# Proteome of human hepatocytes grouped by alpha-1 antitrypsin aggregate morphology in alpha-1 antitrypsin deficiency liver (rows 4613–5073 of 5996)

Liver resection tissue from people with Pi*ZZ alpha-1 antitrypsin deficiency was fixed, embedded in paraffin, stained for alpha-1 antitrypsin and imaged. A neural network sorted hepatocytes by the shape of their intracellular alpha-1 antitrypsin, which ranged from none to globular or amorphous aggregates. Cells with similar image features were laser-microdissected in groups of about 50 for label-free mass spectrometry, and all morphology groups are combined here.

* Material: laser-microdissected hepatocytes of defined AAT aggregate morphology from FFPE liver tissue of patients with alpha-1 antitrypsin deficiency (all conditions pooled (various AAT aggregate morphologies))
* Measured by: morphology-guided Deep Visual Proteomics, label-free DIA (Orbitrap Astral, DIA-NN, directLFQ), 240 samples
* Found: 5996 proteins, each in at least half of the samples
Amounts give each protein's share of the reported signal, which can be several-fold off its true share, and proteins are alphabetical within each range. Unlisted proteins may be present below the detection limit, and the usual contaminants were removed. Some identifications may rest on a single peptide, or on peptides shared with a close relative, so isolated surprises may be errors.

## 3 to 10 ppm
* AAMP – Angio-associated migratory cell protein
* ACOT11 – Acyl-coenzyme A thioesterase 11
* ACTN2 – Alpha-actinin-2
* ADGRE5 – Adhesion G protein-coupled receptor E5
* ADGRL2 – Adhesion G protein-coupled receptor L2
* ADISSP – Adipose-secreted signaling protein
* AIF1 – Allograft inflammatory factor 1
* AK6 – Adenylate kinase isoenzyme 6
* AKAP12 – A-kinase anchor protein 12
* ALDH3B1 – Aldehyde dehydrogenase family 3 member B1
* ALOX5AP – Arachidonate 5-lipoxygenase-activating protein
* ALS2 – Alsin
* ANG – Angiogenin
* ANGPTL8 – Angiopoietin-like protein 8
* ANKRD17 – Ankyrin repeat domain-containing protein 17
* ANKRD44 – Serine/threonine-protein phosphatase 6 regulatory ankyrin repeat subunit B
* ANTXR2 – Anthrax toxin receptor 2
* ANXA8L1 – Annexin A8-like protein 1
* APOA2 – Apolipoprotein A-II
* APOL1 – Apolipoprotein L1
* APTX – Aprataxin
* ARAP2 – Arf-GAP with Rho-GAP domain, ANK repeat and PH domain-containing protein 2
* ARFIP2 – Arfaptin-2
* ARHGEF18 – Rho guanine nucleotide exchange factor 18
* ARIH2 – E3 ubiquitin-protein ligase ARIH2
* ARL2BP – ADP-ribosylation factor-like protein 2-binding protein
* ARL6IP4 – ADP-ribosylation factor-like protein 6-interacting protein 4
* ARMH3 – Armadillo-like helical domain-containing protein 3
* ARSB – Arylsulfatase B
* ASH2L – Set1/Ash2 histone methyltransferase complex subunit ASH2
* ATG9A – Autophagy-related protein 9A
* ATOX1 – Copper transport protein ATOX1
* ATP2C1 – Calcium-transporting ATPase type 2C member 1
* ATP6V1D – V-type proton ATPase subunit D
* ATRN – Attractin
* AVEN – Cell death regulator Aven
* BAK1 – Bcl-2 homologous antagonist/killer
* BAZ1B – Tyrosine-protein kinase BAZ1B
* BCL2L1 – Bcl-2-like protein 1
* BCR – Breakpoint cluster region protein
* BMP2K – BMP-2-inducible protein kinase
* BORCS7 – BLOC-1-related complex subunit 7
* BPIFA1 – BPI fold-containing family A member 1
* BRCC3 – Lys-63-specific deubiquitinase BRCC36
* BSCL2 – Seipin
* BUD31 – Protein BUD31 homolog
* C11orf68 – UPF0696 protein C11orf68
* C11orf98 – Uncharacterized protein C11orf98
* C1orf122 – Uncharacterized protein C1orf122
* C1orf50 – Uncharacterized protein C1orf50
* C2CD2 – C2 domain-containing protein 2
* C6orf47 – Uncharacterized protein C6orf47
* CASP4 – Caspase-4
* CASP9 – Caspase-9
* CCDC85C – Coiled-coil domain-containing protein 85C
* CCDC9 – Coiled-coil domain-containing protein 9
* CCNY – Cyclin-Y
* CCZ1B/CCZ1 – Vacuolar fusion protein CCZ1 homolog B
* CDC16 – Cell division cycle protein 16 homolog
* CDC37L1 – Hsp90 co-chaperone Cdc37-like 1
* CDH13 – Cadherin-13
* CDK12 – Cyclin-dependent kinase 12
* CDK5RAP1 – Mitochondrial tRNA methylthiotransferase CDK5RAP1
* CDK7 – Cyclin-dependent kinase 7
* CEP170B – Centrosomal protein of 170 kDa protein B
* CFAP91 – Cilia- and flagella-associated protein 91
* CHAMP1 – Chromosome alignment-maintaining phosphoprotein 1
* CHM – Rab proteins geranylgeranyltransferase component A 1
* CHUK – Inhibitor of nuclear factor kappa-B kinase subunit alpha
* CLN5 – Bis(monoacylglycero)phosphate synthase CLN5
* CLN8 – Protein CLN8
* CLP1 – Polyribonucleotide 5'-hydroxyl-kinase Clp1
* CMPK2 – UMP-CMP kinase 2, mitochondrial
* CNN2 – Calponin-2
* CNOT2 – CCR4-NOT transcription complex subunit 2
* CNOT9 – CCR4-NOT transcription complex subunit 9
* COIL – Coilin
* COLEC11 – Collectin-11
* COMMD8 – COMM domain-containing protein 8
* COQ4 – Ubiquinone biosynthesis protein COQ4 homolog, mitochondrial
* COX7B – Cytochrome c oxidase subunit 7B, mitochondrial
* CRELD1 – Protein disulfide isomerase CRELD1
* CRLS1 – Cardiolipin synthase (CMP-forming)
* CRYBG1 – Beta/gamma crystallin domain-containing protein 1
* CSN2 – Beta-casein
* CSRP2 – Cysteine and glycine-rich protein 2
* CST3 – Cystatin-C
* CSTF1 – Cleavage stimulation factor subunit 1
* CSTF2T – Cleavage stimulation factor subunit 2 tau variant
* CTDNEP1 – CTD nuclear envelope phosphatase 1
* CUL7 – Cullin-7
* CYBA – Cytochrome b-245 light chain
* CYFIP2 – Cytoplasmic FMR1-interacting protein 2
* CYTH2 – Cytohesin-2
* DAGLB – Diacylglycerol lipase-beta
* DCTN5 – Dynactin subunit 5
* DDX50 – ATP-dependent RNA helicase DDX50
* DENND2D – DENN domain-containing protein 2D
* DESI1 – Desumoylating isopeptidase 1
* DIP2C – Disco-interacting protein 2 homolog C
* DMXL2 – DmX-like protein 2
* DNAJC16 – DnaJ homolog subfamily C member 16
* DNAJC30 – DnaJ homolog subfamily C member 30, mitochondrial
* DNAJC9 – DnaJ homolog subfamily C member 9
* DNTTIP2 – Deoxynucleotidyltransferase terminal-interacting protein 2
* DOCK5 – Dedicator of cytokinesis protein 5
* DOCK6 – Dedicator of cytokinesis protein 6
* DOP1B – Protein DOP1B
* DPY19L1 – Protein C-mannosyl-transferase DPY19L1
* DPYSL3 – Dihydropyrimidinase-related protein 3
* DRAP1 – Dr1-associated corepressor
* DSC2 – Desmocollin-2
* DTNBP1 – Dysbindin
* DUSP12 – Dual specificity protein phosphatase 12
* EEF2K – Eukaryotic elongation factor 2 kinase
* EIF2AK4 – eIF-2-alpha kinase GCN2
* ELMO2 – Engulfment and cell motility protein 2
* ELOA – Elongin-A
* ELP5 – Elongator complex protein 5
* EPM2AIP1 – EPM2A-interacting protein 1
* EVL – Ena/VASP-like protein
* EXD2 – Exonuclease 3'-5' domain-containing protein 2
* EXOSC4 – Exosome complex component RRP41
* EXOSC7 – Exosome complex component RRP42
* F8A1 – 40-kDa huntingtin-associated protein
* FAM110B – Protein FAM110B
* FAM20A – Pseudokinase FAM20A
* FAM20B – Glycosaminoglycan xylosylkinase
* FAM91A1 – Protein FAM91A1
* FBLIM1 – Filamin-binding LIM protein 1
* FBXO2 – F-box only protein 2
* FBXO3 – F-box only protein 3
* FCGRT – IgG receptor FcRn large subunit p51
* FCN2 – Ficolin-2
* FDX2 – Ferredoxin-2, mitochondrial
* FES – Tyrosine-protein kinase Fes/Fps
* FIG4 – Polyphosphoinositide phosphatase
* FNBP1L – Formin-binding protein 1-like
* FNDC3B – Fibronectin type III domain-containing protein 3B
* FOLR2 – Folate receptor beta
* FPGS – Folylpolyglutamate synthase, mitochondrial
* FRG1 – Protein FRG1
* FRYL – Protein furry homolog-like
* FRZB – Secreted frizzled-related protein 3
* GABPA – GA-binding protein alpha chain
* GAS2 – Growth arrest-specific protein 2
* GATAD2A – Transcriptional repressor p66-alpha
* GATD1 – Glutamine amidotransferase-like class 1 domain-containing protein 1
* GCFC2 – Intron Large complex component GCFC2
* GDAP2 – Ganglioside-induced differentiation-associated protein 2
* GIMAP1 – GTPase IMAP family member 1
* GIMAP8 – GTPase IMAP family member 8
* GJB1 – Gap junction beta-1 protein
* GLIPR2 – Golgi-associated plant pathogenesis-related protein 1
* GLOD5 – Glyoxalase domain-containing protein 5
* GMEB2 – Glucocorticoid modulatory element-binding protein 2
* GNG12 – Guanine nucleotide-binding protein G(I)/G(S)/G(O) subunit gamma-12
* GPR108 – Protein GPR108
* GPR173 – Probable G-protein coupled receptor 173
* GRWD1 – Glutamate-rich WD repeat-containing protein 1
* GSKIP – GSK3B-interacting protein
* GSPT2 – Eukaryotic peptide chain release factor GTP-binding subunit ERF3B
* GTF2A1 – Transcription initiation factor IIA subunit 1
* GTF2F1 – General transcription factor IIF subunit 1
* GTPBP1 – GTP-binding protein 1
* H2BC1 – Histone H2B type 1-A
* H4C7 – Histone H4-like protein type G
* HERC2 – E3 ubiquitin-protein ligase HERC2
* HEXIM1 – Protein HEXIM1
* HIGD1A – HIG1 domain family member 1A, mitochondrial
* HLA-DQB1 – HLA class II histocompatibility antigen, DQ beta 1 chain
* HMGN1 – Non-histone chromosomal protein HMG-14
* HNF4G – Hepatocyte nuclear factor 4-gamma
* HPN – Serine protease hepsin
* HRAS – GTPase HRas
* IFIH1 – Interferon-induced helicase C domain-containing protein 1
* IFRD2 – Interferon-related developmental regulator 2
* IGHV3-64D – Immunoglobulin heavy variable 3-64D
* IGHV5-51 – Immunoglobulin heavy variable 5-51
* IGKV1-17 – Immunoglobulin kappa variable 1-17
* IGKV1D-33/IGKV1-33 – Immunoglobulin kappa variable 1D-33
* IGKV3D-20 – Immunoglobulin kappa variable 3D-20
* IGLV8-61 – Immunoglobulin lambda variable 8-61
* INPPL1 – Phosphatidylinositol 3,4,5-trisphosphate 5-phosphatase 2
* INTS10 – Integrator complex subunit 10
* INTS7 – Integrator complex subunit 7
* INTS9 – Integrator complex subunit 9
* IPO11 – Importin-11
* IPO13 – Importin-13
* IRAK1 – Interleukin-1 receptor-associated kinase 1
* IRF6 – Interferon regulatory factor 6
* IRS2 – Insulin receptor substrate 2
* ISCU – Iron-sulfur cluster assembly enzyme ISCU
* ISG20 – Interferon-stimulated gene 20 kDa protein
* ITGAX – Integrin alpha-X
* ITGB4 – Integrin beta-4
* ITPA – Inosine triphosphate pyrophosphatase
* ITPK1 – Inositol-tetrakisphosphate 1-kinase
* JUND – Transcription factor JunD
* KAT7 – Histone acetyltransferase KAT7
* KDELR3 – ER lumen protein-retaining receptor 3
* KDM1A – Lysine-specific histone demethylase 1A
* KDM5B – Lysine-specific demethylase 5B
* KEAP1 – Kelch-like ECH-associated protein 1
* KIF13A – Kinesin-like protein KIF13A
* KIFAP3 – Kinesin-associated protein 3
* KLHL22 – Kelch-like protein 22
* LAGE3 – EKC/KEOPS complex subunit LAGE3
* LARP1B – La-related protein 1B
* LDHAL6A – L-lactate dehydrogenase A-like 6A
* LDLR – Low-density lipoprotein receptor
* LGALSL – Galectin-related protein
* LIG4 – DNA ligase 4
* LIPC – Hepatic triacylglycerol lipase
* LRRC8A – Volume-regulated anion channel subunit LRRC8A
* LTBP1 – Latent-transforming growth factor beta-binding protein 1
* LURAP1L – Leucine rich adaptor protein 1-like
* LYVE1 – Lymphatic vessel endothelial hyaluronic acid receptor 1
* MACC1 – Metastasis-associated in colon cancer protein 1
* MAMDC2 – MAM domain-containing protein 2
* MANEA – Glycoprotein endo-alpha-1,2-mannosidase
* MAP1B – Microtubule-associated protein 1B
* MAP2K1 – Dual specificity mitogen-activated protein kinase kinase 1
* MAPK9 – Mitogen-activated protein kinase 9
* MAPT – Microtubule-associated protein tau
* MARCO – Macrophage receptor MARCO
* MAST2 – Microtubule-associated serine/threonine-protein kinase 2
* MAST3 – Microtubule-associated serine/threonine-protein kinase 3
* MATN2 – Matrilin-2
* MCM6 – DNA replication licensing factor MCM6
* MEAK7 – MTOR-associated protein MEAK7
* MED14 – Mediator of RNA polymerase II transcription subunit 14
* METTL1 – tRNA (guanine-N(7)-)-methyltransferase
* MFAP1 – Microfibrillar-associated protein 1
* MFSD1 – Lysosomal dipeptide transporter MFSD1
* MGME1 – Mitochondrial genome maintenance exonuclease 1
* MICAL1 – [F-actin]-monooxygenase MICAL1
* MIER1 – Mesoderm induction early response protein 1
* MMP24OS – Protein MMP24OS
* MMP8 – Neutrophil collagenase
* MOSPD2 – Motile sperm domain-containing protein 2
* MPV17 – Mitochondrial inner membrane protein Mpv17
* MRPL17 – Large ribosomal subunit protein bL17m
* MRPL34 – Large ribosomal subunit protein bL34m
* MRPL35 – Large ribosomal subunit protein bL35m
* MRPL57 – Large ribosomal subunit protein mL63
* MSH3 – DNA mismatch repair protein Msh3
* MSTO1 – Protein misato homolog 1
* MTMR1 – Phosphatidylinositol-3-phosphate phosphatase MTMR1
* MTMR12 – Myotubularin-related protein 12
* MTX3 – Metaxin-3
* MUCL1 – Mucin-like protein 1
* MYO9B – Unconventional myosin-IXb
* NAA20 – N-alpha-acetyltransferase 20
* NAA25 – N-alpha-acetyltransferase 25, NatB auxiliary subunit
* NAA30 – N-alpha-acetyltransferase 30
* NCKAP1L – Nck-associated protein 1-like
* NDEL1 – Nuclear distribution protein nudE-like 1
* NDUFA1 – NADH dehydrogenase [ubiquinone] 1 alpha subcomplex subunit 1
* NELFE – Negative elongation factor E
* NF1 – Neurofibromin
* NISCH – Nischarin
* NKIRAS2 – NF-kappa-B inhibitor-interacting Ras-like protein 2
* NOB1 – RNA-binding protein NOB1
* NOL11 – Nucleolar protein 11
* NOL9 – Polynucleotide 5'-hydroxyl-kinase NOL9
* NOMO3/NOMO2 – BOS complex subunit NOMO3
* NOP16 – Nucleolar protein 16
* NPC1 – NPC intracellular cholesterol transporter 1
* NR2C2AP – Nuclear receptor 2C2-associated protein
* NR3C1 – Glucocorticoid receptor
* NSUN4 – 5-cytosine rRNA methyltransferase NSUN4
* NT5C3B – 7-methylguanosine phosphate-specific 5'-nucleotidase
* NT5DC3 – 5'-nucleotidase domain-containing protein 3
* NUDT4 – Diphosphoinositol polyphosphate phosphohydrolase 2
* NUP35 – Nucleoporin NUP35
* OAF – Out at first protein homolog
* OLFML1 – Olfactomedin-like protein 1
* OSBPL1A – Oxysterol-binding protein-related protein 1
* OTUD6B – Deubiquitinase OTUD6B
* PANK2 – Pantothenate kinase 2, mitochondrial
* PARVB – Beta-parvin
* PCNT – Pericentrin
* PDE2A – cGMP-dependent 3',5'-cyclic phosphodiesterase
* PDE6D – Retinal rod rhodopsin-sensitive cGMP 3',5'-cyclic phosphodiesterase subunit delta
* PDLIM3 – PDZ and LIM domain protein 3
* PEX26 – Peroxisome assembly protein 26
* PGK2 – Phosphoglycerate kinase 2
* PHAX – Phosphorylated adapter RNA export protein
* PHC2 – Polyhomeotic-like protein 2
* PIEZO1 – Piezo-type mechanosensitive ion channel component 1
* PIGBOS1 – Protein PIGBOS1
* PLA2G15 – Lysosomal phospholipase A and acyltransferase
* PLCG1 – 1-phosphatidylinositol 4,5-bisphosphate phosphodiesterase gamma-1
* PLD1 – Phospholipase D1
* PLEKHA8 – Pleckstrin homology domain-containing family A member 8
* PNPLA2 – Patatin-like phospholipase domain-containing protein 2
* POGLUT2 – Protein O-glucosyltransferase 2
* POLR2E – DNA-directed RNA polymerases I, II, and III subunit RPABC1
* POLR2H – DNA-directed RNA polymerases I, II, and III subunit RPABC3
* POLR2J/POLR2J2/POLR2J3 – DNA-directed RNA polymerase II subunit RPB11-a
* POMGNT2 – Protein O-linked-mannose beta-1,4-N-acetylglucosaminyltransferase 2
* POTEKP – Putative beta-actin-like protein 3
* POU2F1 – POU domain, class 2, transcription factor 1
* PPAN – Suppressor of SWI4 1 homolog
* PPIL2 – RING-type E3 ubiquitin-protein ligase PPIL2
* PPP1R11 – E3 ubiquitin-protein ligase PPP1R11
* PPP4R3B – Serine/threonine-protein phosphatase 4 regulatory subunit 3B
* PREPL – Prolyl endopeptidase-like
* PRG4 – Proteoglycan 4
* PRKAG2 – 5'-AMP-activated protein kinase subunit gamma-2
* PRKCI – Protein kinase C iota type
* PROSER2 – Proline and serine-rich protein 2
* PRPF39 – Pre-mRNA-processing factor 39
* PSMG4 – Proteasome assembly chaperone 4
* PTAR1 – Protein prenyltransferase alpha subunit repeat-containing protein 1
* PTBP3 – Polypyrimidine tract-binding protein 3
* PTDSS2 – Phosphatidylserine synthase 2
* PTPN2 – Tyrosine-protein phosphatase non-receptor type 2
* PTPN9 – Tyrosine-protein phosphatase non-receptor type 9
* PTPRJ – Receptor-type tyrosine-protein phosphatase eta
* PUS3 – tRNA pseudouridine(38/39) synthase
* PXDC1 – PX domain-containing protein 1
* PYCR2 – Pyrroline-5-carboxylate reductase 2
* PYGM – Glycogen phosphorylase, muscle form
* QPCTL – Glutaminyl-peptide cyclotransferase-like protein
* RAB1B – Ras-related protein Rab-1B
* RAB3D – Ras-related protein Rab-3D
* RABGEF1 – Rab5 GDP/GTP exchange factor
* RASIP1 – Ras-interacting protein 1
* RBM22 – Pre-mRNA-splicing factor RBM22
* RBM26 – RNA-binding protein 26
* RBM5 – RNA-binding protein 5
* RCL1 – RNA 3'-terminal phosphate cyclase-like protein
* RILPL1 – RILP-like protein 1
* RIOX1 – Ribosomal oxygenase 1
* RNF25 – E3 ubiquitin-protein ligase RNF25
* RNF40 – E3 ubiquitin-protein ligase BRE1B
* RNGTT – mRNA-capping enzyme
* RNLS – Renalase
* RPAP1 – RNA polymerase II-associated protein 1
* RPL36A – Large ribosomal subunit protein eL42
* RPP38 – Ribonuclease P protein subunit p38
* RPS6KB2 – Ribosomal protein S6 kinase beta-2
* RPUSD2 – Pseudouridylate synthase RPUSD2
* RRP15 – RRP15-like protein
* RTF2 – Replication termination factor 2
* RTN3 – Reticulon-3
* SAP30BP – SAP30-binding protein
* SCAP – Sterol regulatory element-binding protein cleavage-activating protein
* SCRN1 – Secernin-1
* SDHAF2 – Succinate dehydrogenase assembly factor 2, mitochondrial
* SEC61A2 – Protein transport protein Sec61 subunit alpha isoform 2
* SEC62 – Translocation protein SEC62
* SELENOK – Selenoprotein K
* SERPINA10 – Protein Z-dependent protease inhibitor
* SERPINE1 – Plasminogen activator inhibitor 1
* SGK3 – Serine/threonine-protein kinase Sgk3
* SH3D19 – SH3 domain-containing protein 19
* SHB – SH2 domain-containing adapter protein B
* SKAP2 – Src kinase-associated phosphoprotein 2
* SLC16A2 – Monocarboxylate transporter 8
* SLC38A10 – Solute carrier family 38 member 10
* SLC38A7 – Sodium-coupled neutral amino acid transporter 7
* SLC46A3 – Lysosomal proton-coupled steroid conjugate and bile acid symporter SLC46A3
* SLC47A1 – Multidrug and toxin extrusion protein 1
* SLC4A4 – Electrogenic sodium bicarbonate cotransporter 1
* SMC5 – Structural maintenance of chromosomes protein 5
* SMPD4 – Sphingomyelin phosphodiesterase 4
* SNX24 – Sorting nexin-24
* SNX7 – Sorting nexin-7
* SPAST – Spastin
* SPNS1 – Protein spinster homolog 1
* SPTLC3 – Serine palmitoyltransferase 3
* STAG2 – Cohesin subunit SA-2
* STARD5 – StAR-related lipid transfer protein 5
* STAU2 – Double-stranded RNA-binding protein Staufen homolog 2
* STING1 – Stimulator of interferon genes protein
* STK25 – Serine/threonine-protein kinase 25
* STK4 – Serine/threonine-protein kinase 4
* STRN – Striatin
* STX16 – Syntaxin-16
* STXBP1 – Syntaxin-binding protein 1
* SUGP1 – SURP and G-patch domain-containing protein 1
* SYBU – Syntabulin
* SYVN1 – E3 ubiquitin-protein ligase synoviolin
* SZT2 – KICSTOR complex protein SZT2
* TBCK – TBC domain-containing protein kinase-like protein
* TCAF2 – TRPM8 channel-associated factor 2
* TEX261 – Protein TEX261
* TGFB1I1 – Transforming growth factor beta-1-induced transcript 1 protein
* TIMM17B – Mitochondrial import inner membrane translocase subunit Tim17-B
* TMBIM1 – Protein lifeguard 3
* TMEM106B – Transmembrane protein 106B
* TMEM165 – Putative divalent cation/proton antiporter TMEM165
* TMEM176B – Transmembrane protein 176B
* TMEM219 – Insulin-like growth factor-binding protein 3 receptor
* TMEM35B – Transmembrane protein 35B
* TMEM38B – Trimeric intracellular cation channel type B
* TMEM65 – Transmembrane protein 65
* TMEM68 – DGAT1/2-independent enzyme synthesizing storage lipids
* TMEM82 – Transmembrane protein 82
* TMEM8B – Transmembrane protein 8B
* TMF1 – TATA element modulatory factor
* TMPRSS6 – Transmembrane protease serine 6
* TNFSF10 – Tumor necrosis factor ligand superfamily member 10
* TOMM34 – Mitochondrial import receptor subunit TOM34
* TPPP – Tubulin polymerization-promoting protein
* TRIM3 – Tripartite motif-containing protein 3
* TRIR – Telomerase RNA component interacting RNase
* TRMT5 – tRNA (guanine(37)-N(1))-methyltransferase
* TRMT61B – tRNA (adenine(58)-N(1))-methyltransferase, mitochondrial
* TRPT1 – tRNA 2'-phosphotransferase 1
* TRUB1 – Pseudouridylate synthase TRUB1
* TSEN34 – tRNA-splicing endonuclease subunit Sen34
* TTC27 – Tetratricopeptide repeat protein 27
* TTC4 – Tetratricopeptide repeat protein 4
* TUBB1 – Tubulin beta-1 chain
* TUBGCP4 – Gamma-tubulin complex component 4
* TXNDC15 – Thioredoxin domain-containing protein 15
* TXNL4A – Thioredoxin-like protein 4A
* TYK2 – Non-receptor tyrosine-protein kinase TYK2
* UBE2Q1 – Ubiquitin-conjugating enzyme E2 Q1
* UBE2R2 – Ubiquitin-conjugating enzyme E2 R2
* UCK1 – Uridine-cytidine kinase 1
* UEVLD – Ubiquitin-conjugating enzyme E2 variant 3
* UQCC3 – Ubiquinol-cytochrome-c reductase complex assembly factor 3
* USP16 – Ubiquitin carboxyl-terminal hydrolase 16
* UTP4 – U3 small nucleolar RNA-associated protein 4 homolog
* UVRAG – UV radiation resistance-associated gene protein
* VAMP8 – Vesicle-associated membrane protein 8
* VAV1 – Proto-oncogene vav
* VIRMA – Protein virilizer homolog
* VPS28 – Vacuolar protein sorting-associated protein 28 homolog
* VPS37C – Vacuolar protein sorting-associated protein 37C
* VPS41 – Vacuolar protein sorting-associated protein 41 homolog
* VPS50 – Syndetin
* VPS53 – Vacuolar protein sorting-associated protein 53 homolog
* WAS – Actin nucleation-promoting factor WAS
* WDR13 – WD repeat-containing protein 13
* WDR33 – pre-mRNA 3' end processing protein WDR33
* WDR48 – WD repeat-containing protein 48
* WDR6 – tRNA (34-2'-O)-methyltransferase regulator WDR6
* WDR70 – WD repeat-containing protein 70
* WLS – Protein wntless homolog
* WTAP – Pre-mRNA-splicing regulator WTAP
* XAB2 – Pre-mRNA-splicing factor SYF1
* YIPF3 – Protein YIPF3
* YIPF4 – Protein YIPF4
* YIPF5 – Protein YIPF5
* YRDC – Threonylcarbamoyl-AMP synthase
* YY1 – Transcriptional repressor protein YY1
* ZC3HC1 – Zinc finger C3HC-type protein 1
* ZCCHC8 – Zinc finger CCHC domain-containing protein 8
* ZFYVE1 – Zinc finger FYVE domain-containing protein 1
* ZHX1 – Zinc fingers and homeoboxes protein 1
* ZMAT2 – Zinc finger matrin-type protein 2
* ZNF622 – Cytoplasmic 60S subunit biogenesis factor ZNF622
* ZNFX1 – NFX1-type zinc finger-containing protein 1
* ZNRF2 – E3 ubiquitin-protein ligase ZNRF2
* ZSWIM8 – Zinc finger SWIM domain-containing protein 8